== FGFR1 oncogene partner 2 homolog (C14B1.8), Caenorhabditis elegans ==

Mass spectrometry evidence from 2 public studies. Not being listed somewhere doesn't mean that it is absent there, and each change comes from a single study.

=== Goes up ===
- whole L1 larvae of Caenorhabditis elegans (wild type N2); UV-B (60 mJ/cm2, 6 h) vs mock treatment: 1.6-fold (n=5)

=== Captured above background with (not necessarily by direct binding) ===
- streptavidin pull-downs of biotinylated proteins from whole Caenorhabditis elegans animals; DAF-16::TurboID pull-down vs control line pull-down, wild-type background: quantified only in DAF-16 wild type (n=3)
- streptavidin pull-downs of biotinylated proteins from whole Caenorhabditis elegans animals; DAF-16::TurboID pull-down in daf-2(e1370) vs control line pull-down: quantified only in DAF-16 daf-2 (n=3)